**Homo sapiens B4E0Q9 – Protein transport protein SEC23**

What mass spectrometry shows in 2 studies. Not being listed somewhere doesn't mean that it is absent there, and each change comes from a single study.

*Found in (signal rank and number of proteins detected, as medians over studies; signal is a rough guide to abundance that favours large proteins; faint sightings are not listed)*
- SEM cells — #2400 of 8100 (1 study)
- Mast97 cells — #3300 of 8700 (1 study)
- MAST109 cells — #3700 of 8700 (1 study)
- KCNR cells — #3700 of 8700 (1 study)